## Akkermansia muciniphila DOMON-like domain-containing protein (Amuc_1467)

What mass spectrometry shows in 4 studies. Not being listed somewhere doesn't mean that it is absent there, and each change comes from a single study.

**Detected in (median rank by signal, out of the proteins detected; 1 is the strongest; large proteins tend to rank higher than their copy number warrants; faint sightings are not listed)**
cultured cells — no. 260 of 950 (2 studies, 170 to 360)
feces (Mus musculus with Bacteroides caecimuris with Akkermansia muciniphila) — no. 1400 of 3900 (1 study)

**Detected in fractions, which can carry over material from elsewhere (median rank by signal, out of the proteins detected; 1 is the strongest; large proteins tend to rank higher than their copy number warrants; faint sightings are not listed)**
cultured cells, EV-free supernatant — no. 220 of 1000 (1 study)

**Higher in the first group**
feces of gnotobiotic mice colonized with Bacteroides caecimuris | added Akkermansia muciniphila vs Bacteroides caecimuris alone, in Hsp60-deleted mice | quantified only in Hsp60 deletion, +Akkermansia (n=6)